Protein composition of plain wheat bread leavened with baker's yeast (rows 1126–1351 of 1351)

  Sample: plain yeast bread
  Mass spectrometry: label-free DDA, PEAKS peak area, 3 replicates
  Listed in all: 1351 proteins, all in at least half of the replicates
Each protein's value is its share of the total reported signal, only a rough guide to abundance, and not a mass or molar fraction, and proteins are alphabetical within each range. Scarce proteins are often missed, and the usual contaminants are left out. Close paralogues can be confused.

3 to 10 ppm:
  phenylalanine--tRNA ligase (A0A3B5YX86) from Triticum aestivum
  Ancestral coatomer element 1 Sec16/Sec31 domain-containing protein (A0A3B6C182) from Triticum aestivum
  Enhancer of mRNA-decapping protein 4 WD40 repeat region domain-containing protein (A0A3B6NRK4) from Triticum aestivum
  Uncharacterized protein (A0A3B6SMV6) from Triticum aestivum
  GH18 domain-containing protein (A0A3B6TH67) from Triticum aestivum
  Homocitrate dehydratase, mitochondrial (ACO2) [P39533] from Saccharomyces cerevisiae
  Alanine--glyoxylate aminotransferase 1 (AGX1) [P43567] from Saccharomyces cerevisiae
  Probable electron transfer flavoprotein subunit alpha, mitochondrial (AIM45) [Q12480] from Saccharomyces cerevisiae
  Altered inheritance of mitochondria protein 9, mitochondrial (AIM9) [P40053] from Saccharomyces cerevisiae
  Magnesium-activated aldehyde dehydrogenase, cytosolic (ALD6) [P54115] from Saccharomyces cerevisiae
  Protein ARG5,6, mitochondrial (ARG5,6) [Q01217] from Saccharomyces cerevisiae
  Chorismate synthase ARO2 (ARO2) [P28777] from Saccharomyces cerevisiae
  ATP synthase subunit epsilon, mitochondrial (ATP15) [P21306] from Saccharomyces cerevisiae
  Genome assembly chromosome: II (CAMPLR22A2D_LOCUS1640) [A0A2X0S376] from Triticum aestivum
  Aldose 1-epimerase (CAMPLR22A2D_LOCUS1695) [W5C753] from Triticum aestivum
  Ornithine aminotransferase (CAR2) [P07991] from Saccharomyces cerevisiae
  Beta-hexosaminidase (CFC21_005207) [A0A3B5YRG0] from Triticum aestivum
  Ras-related protein Rab7 (CFC21_008235) [A0A1D5SB94] from Triticum aestivum
  J domain-containing protein (CFC21_008971) [A0A3B5Z543] from Triticum aestivum
  40S ribosomal protein S25 (CFC21_009979) [W5EP45] from Triticum aestivum
  Guanosine nucleotide diphosphate dissociation inhibitor (CFC21_012359) [A0A3B5ZW21] from Triticum aestivum
  UBC core domain-containing protein (CFC21_012758) [W5A4C1] from Triticum aestivum
  26S proteasome non-ATPase regulatory subunit 5 (CFC21_013699) [A0A3B6A134] from Triticum aestivum
  Uncharacterized protein (CFC21_017210) [A0A3B6AYN4] from Triticum aestivum
  Ubiquitin-conjugating enzyme (CFC21_019876) [Q5XUV4] from Triticum aestivum
  S1 motif domain-containing protein (CFC21_021558) [A0A3B6C285] from Triticum aestivum
  Phospho-2-dehydro-3-deoxyheptonate aldolase (CFC21_022414) [A0A3B6C4X7] from Triticum aestivum
  ubiquitinyl hydrolase 1 (CFC21_023235) [A0A3B6C5B4] from Triticum aestivum
  Legumain prodomain domain-containing protein (CFC21_024638) [A0A3B6CA63] from Triticum aestivum
  Serine hydroxymethyltransferase (CFC21_025806) [A0A3B6CE87] from Triticum aestivum
  UDP-arabinopyranose mutase (CFC21_025848) [A0A3B6CEE9] from Triticum aestivum
  NADP-dependent oxidoreductase domain-containing protein (CFC21_026055) [A0A3B6CHF3] from Triticum aestivum
  Uncharacterized protein (CFC21_028509) [A0A3B6D910] from Triticum aestivum
  UMP-CMP kinase (CFC21_028682) [A0A0C4BIZ6] from Triticum aestivum
  1 4-alpha-glucan branching enzyme (CFC21_030196) [A0A3B6DDS7] from Triticum aestivum
  Importin N-terminal domain-containing protein (CFC21_032901) [A0A3B6DNK6] from Triticum aestivum
  Uncharacterized protein (CFC21_033252) [A0A3B6EAD8] from Triticum aestivum
  Bowman-Birk serine protease inhibitors family domain-containing protein (CFC21_033691) [A0A3B6EDE3] from Triticum aestivum
  NADH-cytochrome b5 reductase (CFC21_034561) [A0A3B6EEJ9] from Triticum aestivum
  Water stress and hypersensitive response domain-containing protein (CFC21_034764) [A0A3B6ED63] from Triticum aestivum
  3'-5' exonuclease domain-containing protein (CFC21_035334) [A0A3B6EFP0] from Triticum aestivum
  Uncharacterized protein (CFC21_035823) [A0A3B6EH38] from Triticum aestivum
  Dehydrin (CFC21_035833) [D0PRB6] from Triticum aestivum
  40S ribosomal protein S23 (CFC21_036826) [W5FV77] from Triticum aestivum
  RRM domain-containing protein (CFC21_037549) [A0A3B6EN15] from Triticum aestivum
  Phosphotransferase (CFC21_038114) [A0A3B6ES99] from Triticum aestivum
  Glutamate decarboxylase (CFC21_039068) [A0A3B6FIG0] from Triticum aestivum
  HTH cro/C1-type domain-containing protein (CFC21_040618) [W5CL20] from Triticum aestivum
  Glutaredoxin-dependent peroxiredoxin (CFC21_041050) [A0A077RRF3] from Triticum aestivum
  ATP citrate synthase (CFC21_041145) [A0A3B6FPH1] from Triticum aestivum
  Dehydrin (CFC21_041809) [W5D5Z6] from Triticum aestivum
  OB domain-containing protein (CFC21_042218) [W5CT58] from Triticum aestivum
  Acyl-[acyl-carrier-protein] desaturase (CFC21_043543) [W5CT81] from Triticum aestivum
  NAD-dependent epimerase/dehydratase domain-containing protein (CFC21_044721) [A0A3B6G297] from Triticum aestivum
  Vesicle-fusing ATPase (CFC21_045659) [A0A3B6GQC0] from Triticum aestivum
  Uncharacterized protein (CFC21_046004) [A0A3B6GLQ5] from Triticum aestivum
  Uncharacterized protein (CFC21_046280) [A0A3B6GRV7] from Triticum aestivum
  Ubiquitin carboxyl-terminal hydrolase (CFC21_046392) [A0A3B6GSV9] from Triticum aestivum
  Protein ROOT HAIR DEFECTIVE 3 homolog (CFC21_047262) [A0A3B6GW85] from Triticum aestivum
  Dehydrin (CFC21_047698) [A0A3B6GSZ4] from Triticum aestivum
  VIP1 protein (CFC21_047716) [A0A3B6GUF6] from Triticum aestivum
  Nucleobase-ascorbate transporter 2 (CFC21_048131) [A0A3B6GWF9] from Triticum aestivum
  Osmotin-like protein (CFC21_048710) [A0A3B6GXX9] from Triticum aestivum
  Uricase (CFC21_048885) [A0A3B6H1U7] from Triticum aestivum
  Methylthioribose-1-phosphate isomerase (CFC21_052834) [A0A3B6HYJ8] from Triticum aestivum
  Proteasome subunit beta (CFC21_054600) [A0A3B6I3L9] from Triticum aestivum
  Proteasome subunit beta (CFC21_056931) [A0A3B6IN84] from Triticum aestivum
  Macro domain-containing protein (CFC21_057666) [A0A3B6ITC2] from Triticum aestivum
  Lipoxygenase (CFC21_060314) [A0A3B6JD70] from Triticum aestivum
  Phytoene dehydrogenase (CFC21_063026) [A0A3B6JPS0] from Triticum aestivum
  UspA domain-containing protein (CFC21_067683) [A0A3B6KLZ5] from Triticum aestivum
  aspartate--tRNA ligase (CFC21_071113) [A0A3B6LK94] from Triticum aestivum
  Uncharacterized protein (CFC21_071208) [W5FSM8] from Triticum aestivum
  Eukaryotic translation initiation factor 3 subunit C (CFC21_071727) [A0A3B6LME7] from Triticum aestivum
  Transducin beta-like protein 2 (CFC21_075225) [A0A3B6LXJ5] from Triticum aestivum
  Golgin candidate 6 (CFC21_076481) [A0A3B6MMW4] from Triticum aestivum
  Uncharacterized protein (CFC21_076611) [A0A3B6MN25] from Triticum aestivum
  GRAM domain-containing protein (CFC21_078513) [A0A3B6MUK2] from Triticum aestivum
  GST C-terminal domain-containing protein (CFC21_081957) [A0A3B6NKC9] from Triticum aestivum
  Uncharacterized protein (CFC21_082651) [A0A3B6NMI6] from Triticum aestivum
  Citrate synthase (CFC21_083075) [A0A3B6NNP8] from Triticum aestivum
  Coatomer subunit beta' (CFC21_083208) [A0A3B6NPF2] from Triticum aestivum
  STI1 domain-containing protein (CFC21_083806) [A0A3B6NS49] from Triticum aestivum
  PDZ domain-containing protein (CFC21_084176) [A0A3B6NR90] from Triticum aestivum
  Acetolactate synthase (CFC21_084286) [A0A3B6NUA5] from Triticum aestivum
  inorganic diphosphatase (CFC21_084689) [A0A3B6NVB8] from Triticum aestivum
  Pyruvate kinase (CFC21_087564) [A0A3B6CIR4] from Triticum aestivum
  Uncharacterized protein (CFC21_087642) [A0A3B6PL34] from Triticum aestivum
  Succinate-semialdehyde dehydrogenase (CFC21_092184) [A0A3B6QCZ1] from Triticum aestivum
  60S ribosomal protein L6 (CFC21_092553) [A0A3B6QGX5] from Triticum aestivum
  Elongation factor Tu (CFC21_092695) [A0A3B6QHG3] from Triticum aestivum
  Enhancer of mRNA-decapping protein 4 WD40 repeat region domain-containing protein (CFC21_093464) [A0A3B6QKD8] from Triticum aestivum
  Fibronectin type III-like domain-containing protein (CFC21_093634) [A0A3B6QI06] from Triticum aestivum
  Dolichyl-diphosphooligosaccharide--protein glycosyltransferase subunit 3 (CFC21_096594) [A0A3B6REW7] from Triticum aestivum
  Damage-control phosphatase ARMT1-like metal-binding domain-containing protein (CFC21_097289) [A0A3B6RDL4] from Triticum aestivum
  glycerophosphodiester phosphodiesterase (CFC21_097475) [A0A3B6RHT0] from Triticum aestivum
  Band 7 domain-containing protein (CFC21_098042) [A0A3B6RFX8] from Triticum aestivum
  Fe2OG dioxygenase domain-containing protein (CFC21_099518) [A0A3B6RPJ5] from Triticum aestivum
  Uncharacterized protein (CFC21_100422) [A0A3B6RS43] from Triticum aestivum
  ADP/ATP translocase (CFC21_102152) [A0A3B6SEN2] from Triticum aestivum
  60S ribosomal protein L32 (CFC21_109000) [A0A3B6TIR3] from Triticum aestivum
  tyrosine--tRNA ligase (CFC21_109445) [A0A3B6TKL3] from Triticum aestivum
  Clathrin heavy chain (CHC1) [P22137] from Saccharomyces cerevisiae
  Peptidyl-prolyl cis-trans isomerase C, mitochondrial (CPR3) [P25719] from Saccharomyces cerevisiae
  Nascent polypeptide-associated complex subunit beta-1 (EGD1) [Q02642] from Saccharomyces cerevisiae
  Eukaryotic translation initiation factor 5B (FUN12) [P39730] from Saccharomyces cerevisiae
  Alpha-gliadin (gli-2) [I0IT65] from Triticum aestivum
  GTP-binding nuclear protein GSP2/CNR2 (GSP2) [P32836] from Saccharomyces cerevisiae
  Histone H3 (HHT1) [P61830] from Saccharomyces cerevisiae
  Isocitrate lyase (ICL1) [P28240] from Saccharomyces cerevisiae
  Inositol-3-phosphate synthase (INO1) [P11986] from Saccharomyces cerevisiae
  Deoxyhypusine hydroxylase (LIA1) [P47120] from Saccharomyces cerevisiae
  40S ribosomal protein S3 (LOC123044244) [A0A3B6C2X6] from Triticum aestivum
  Tocopherol cyclase (LOC123052679) [A0A3B5Y0F4] from Triticum aestivum
  Phospholipid/glycerol acyltransferase domain-containing protein (LOC123052944) [A0A3B5Y117] from Triticum aestivum
  Protein kinase domain-containing protein (LOC123053332) [A0A3B6DHH9] from Triticum aestivum
  CRAL-TRIO domain-containing protein (LOC123056975) [A0A3B5Y1Z9] from Triticum aestivum
  valine--tRNA ligase (LOC123077540) [A0A3B6GPT7] from Triticum aestivum
  HP domain-containing protein (LOC123080954) [A0A3B6H3Z8] from Triticum aestivum
  DEAD-box ATP-dependent RNA helicase 38 (LOC123084882) [A0A3B6HND4] from Triticum aestivum
  Nascent polypeptide-associated complex subunit beta (LOC123087593) [A0A3B6HYW3] from Triticum aestivum
  H15 domain-containing protein (LOC123103695) [A0A3B6KGS2] from Triticum aestivum
  Uncharacterized protein (LOC123110132) [A0A3B6LFH8] from Triticum aestivum
  Non-haem dioxygenase N-terminal domain-containing protein (LOC123128195) [A0A3B6NRD3] from Triticum aestivum
  PDZ domain-containing protein (LOC123137975) [A0A3B6PQV2] from Triticum aestivum
  Enhancer of mRNA-decapping protein 4 WD40 repeat region domain-containing protein (LOC123139392) [A0A3B6PN46] from Triticum aestivum
  AAA+ ATPase domain-containing protein (LOC123148213) [A0A3B6RMS3] from Triticum aestivum
  isoleucine--tRNA ligase (LOC123155529) [A0A3B6SU33] from Triticum aestivum
  UBX domain-containing protein (LOC123163972) [A0A3B6TRC2] from Triticum aestivum
  Poly [ADP-ribose] polymerase (LOC123182574) [A0A3B5ZYY5] from Triticum aestivum
  Uncharacterized protein (LOC123188198) [A0A3B6AUV6] from Triticum aestivum
  Ribosomal protein L13a (LOC123188847) [A0A3B6AXS6] from Triticum aestivum
  Sulfite reductase [NADPH] subunit beta (MET5) [P47169] from Saccharomyces cerevisiae
  MICOS complex subunit MIC60 (MIC60) [P36112] from Saccharomyces cerevisiae
  Cysteine desulfurase, mitochondrial (NFS1) [P25374] from Saccharomyces cerevisiae
  Oxalate--CoA ligase (PCS60) [P38137] from Saccharomyces cerevisiae
  Pyridoxamine 5'-phosphate oxidase (PDX3) [P38075] from Saccharomyces cerevisiae
  3-ketoacyl-CoA thiolase, peroxisomal (POT1) [P27796] from Saccharomyces cerevisiae
  Cerevisin (PRB1) [P09232] from Saccharomyces cerevisiae
  Large ribosomal subunit protein uL13A (RPL16A) [P26784] from Saccharomyces cerevisiae
  26S proteasome regulatory subunit 6A (RPT5) [P33297] from Saccharomyces cerevisiae
  Restriction of telomere capping protein 3 (RTC3) [P38804] from Saccharomyces cerevisiae
  Small COPII coat GTPase SAR1 (SAR1) [P20606] from Saccharomyces cerevisiae
  Vesicle-associated membrane protein-associated protein SCS2 (SCS2) [P40075] from Saccharomyces cerevisiae
  Probable family 17 glucosidase SCW4 (SCW4) [P53334] from Saccharomyces cerevisiae
  D-3-phosphoglycerate dehydrogenase 2 (SER33) [P40510] from Saccharomyces cerevisiae
  Sporulation-specific wall maturation protein (SPS100) [P13130] from Saccharomyces cerevisiae
  F(1)-ATPase inhibitor STF1, mitochondrial (STF1) [P01098] from Saccharomyces cerevisiae
  ATP-dependent RNA helicase SUB2 (SUB2) [Q07478] from Saccharomyces cerevisiae
  Threonine synthase (THR4) [P16120] from Saccharomyces cerevisiae
  Thioredoxin reductase 1 (TRR1) [P29509] from Saccharomyces cerevisiae
  Tubulin alpha-1 chain (TUB1) [P09733] from Saccharomyces cerevisiae
  Xylanase inhibitor (Xip-R1) [A7BJ77] from Triticum aestivum
  Putative mitochondrial carnitine O-acetyltransferase (YAT1) [P80235] from Saccharomyces cerevisiae
  Mitochondrial protein import protein MAS5 (YDJ1) [P25491] from Saccharomyces cerevisiae

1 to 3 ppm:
  CBS domain-containing protein (A0A3B6INL0) from Triticum aestivum
  Uncharacterized protein (A0A3B6PP36) from Triticum aestivum
  Bifunctional purine biosynthetic protein ADE5,7 (ADE57) [P07244] from Saccharomyces cerevisiae
  ABC transporter ATP-binding protein ARB1 (ARB1) [P40024] from Saccharomyces cerevisiae
  ubiquitinyl hydrolase 1 (CAMPLR22A2D_LOCUS2992) [A0A2X0SIY5] from Triticum aestivum
  E3 UFM1-protein ligase 1 homolog (CFC21_005219) [A0A3B5YST9] from Triticum aestivum
  UspA domain-containing protein (CFC21_005907) [A0A3B5YUS5] from Triticum aestivum
  RRM domain-containing protein (CFC21_006383) [A0A3B5ZS09] from Triticum aestivum
  FYVE-type domain-containing protein (CFC21_007172) [Q9ZTZ1] from Triticum aestivum
  E3 UFM1-protein ligase 1 homolog (CFC21_010139) [A0A3B5ZPT9] from Triticum aestivum
  UspA domain-containing protein (CFC21_010756) [A0A3B5ZR06] from Triticum aestivum
  MGS-like domain-containing protein (CFC21_012607) [A0A3B5ZX14] from Triticum aestivum
  UspA domain-containing protein (CFC21_012965) [A0A3B5ZYM9] from Triticum aestivum
  Uncharacterized protein (CFC21_013439) [A0A3B6A087] from Triticum aestivum
  DUF4149 domain-containing protein (CFC21_023807) [A0A3B6C7C1] from Triticum aestivum
  threonine--tRNA ligase (CFC21_033896) [A0A3B6EAK2] from Triticum aestivum
  MGS-like domain-containing protein (CFC21_037892) [A0A3B6ETK4] from Triticum aestivum
  Neutral ceramidase (CFC21_041510) [A0A3B6FRG3] from Triticum aestivum
  Uncharacterized protein (CFC21_044243) [A0A3B6FX77] from Triticum aestivum
  SHSP domain-containing protein (CFC21_046296) [A0A3B6GNZ4] from Triticum aestivum
  Glutaredoxin-dependent peroxiredoxin (CFC21_047866) [A0A3B6GVH3] from Triticum aestivum
  VOC domain-containing protein (CFC21_051786) [A0A3B6HTI0] from Triticum aestivum
  Serpin domain-containing protein (CFC21_060766) [A0A3B6JDS9] from Triticum aestivum
  Imidazole glycerol phosphate synthase hisHF (CFC21_062247) [A0A3B6JME6] from Triticum aestivum
  Glycosyl hydrolase family 95 N-terminal domain-containing protein (CFC21_062585) [A0A3B6JLD4] from Triticum aestivum
  Knottin scorpion toxin-like domain-containing protein (CFC21_064204) [A0A3B6KA80] from Triticum aestivum
  alpha-L-fucosidase (CFC21_066833) [A0A3B6KJB0] from Triticum aestivum
  Histone H2A (CFC21_067614) [A0A1D5YKH2] from Triticum aestivum
  adenine phosphoribosyltransferase (CFC21_070219) [A0A3B6LH31] from Triticum aestivum
  L-ascorbate peroxidase (CFC21_070714) [A0A3B6LIS0] from Triticum aestivum
  Hcy-binding domain-containing protein (CFC21_076026) [A0A3B6MLB1] from Triticum aestivum
  Importin N-terminal domain-containing protein (CFC21_076325) [A0A3B6MKW7] from Triticum aestivum
  Peptidyl-prolyl cis-trans isomerase (CFC21_077839) [A0A3B6MTR9] from Triticum aestivum
  Knottin scorpion toxin-like domain-containing protein (CFC21_081401) [A0A3B6NII8] from Triticum aestivum
  methenyltetrahydrofolate cyclohydrolase (CFC21_082083) [A0A3B6NLG8] from Triticum aestivum
  Calnexin (CFC21_082417) [A0A3B6NLQ9] from Triticum aestivum
  glycerophosphodiester phosphodiesterase (CFC21_083444) [A0A3B6NQ90] from Triticum aestivum
  PCI domain-containing protein (CFC21_083557) [A0A3B6NRL1] from Triticum aestivum
  ATP synthase subunit O mitochondrial (CFC21_084146) [A0A3B6NTF1] from Triticum aestivum
  STI1 domain-containing protein (CFC21_085744) [A0A3B6PCU7] from Triticum aestivum
  Ubiquitin carboxyl-terminal hydrolase (CFC21_088705) [A0A3B6PNL1] from Triticum aestivum
  Mitochondrial import inner membrane translocase subunit (CFC21_088759) [A0A3B6PQ92] from Triticum aestivum
  Ubiquitin carboxyl-terminal hydrolase (CFC21_093043) [A0A3B6QI12] from Triticum aestivum
  Translocon-associated protein subunit alpha (CFC21_104030) [A0A3B6SPW3] from Triticum aestivum
  Sucrose:fructan 6-fructosyltransferase (CFC21_106408) [A0A3B6T7D3] from Triticum aestivum
  D-2-hydroxyglutarate--pyruvate transhydrogenase DLD3 (DLD3) [P39976] from Saccharomyces cerevisiae
  Protein EAP1 (EAP1) [P36041] from Saccharomyces cerevisiae
  Glycogen debranching enzyme (GDB1) [Q06625] from Saccharomyces cerevisiae
  Glutaredoxin-1 (GRX1) [P25373] from Saccharomyces cerevisiae
  Oxysterol-binding protein homolog 4 (KES1) [P35844] from Saccharomyces cerevisiae
  UDP-glucose:glycoprotein glucosyltransferase (LOC123121081) [A0A3B5YWS7] from Triticum aestivum
  ubiquitinyl hydrolase 1 (LOC123127891) [A0A3B6NSB4] from Triticum aestivum
  Enoyl reductase (ER) domain-containing protein (LOC123128880) [A0A3B6NWS9] from Triticum aestivum
  Methyltransferase type 11 domain-containing protein (LOC123137891) [A0A3B6PQJ9] from Triticum aestivum
  Malate dehydrogenase, peroxisomal (MDH3) [P32419] from Saccharomyces cerevisiae
  rRNA 2'-O-methyltransferase fibrillarin (NOP1) [P15646] from Saccharomyces cerevisiae
  ATP synthase protein MI25 (orf25) [Q54AH7] from Triticum aestivum
  Acyl-coenzyme A oxidase (POX1) [P13711] from Saccharomyces cerevisiae
  Seed protein B32E (TaSAG2) [D2KZ09] from Triticum aestivum
  Eukaryotic translation initiation factor 3 subunit G (TIF35) [Q04067] from Saccharomyces cerevisiae
  ATP synthase subunit e, mitochondrial (TIM11) [P81449] from Saccharomyces cerevisiae
  Tubulin alpha chain (TUBA) [Q9ZRB7] from Triticum aestivum
  Vacuolar protein sorting-associated protein 1 (VPS1) [P21576] from Saccharomyces cerevisiae
  Glucose-6-phosphate 1-epimerase (YMR099C) [Q03161] from Saccharomyces cerevisiae
  Uncharacterized protein YNL195C (YNL195C) [P40168] from Saccharomyces cerevisiae
  Aldehyde reductase YPR1 (YPR1) [Q12458] from Saccharomyces cerevisiae

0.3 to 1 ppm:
  Lipocalin/cytosolic fatty-acid binding domain-containing protein (CFC21_089400) [A0A3B6PR34]
  LEA protein (LEA5) [A0A024CKY0]
  Fumarylacetoacetase-like C-terminal domain-containing protein (LOC123123589) [A0A3B6N1X2]
  Ras-like protein 2 (RAS2) [P01120] from Saccharomyces cerevisiae
  ABA inducible protein (Wrab18) [Q7XAP5]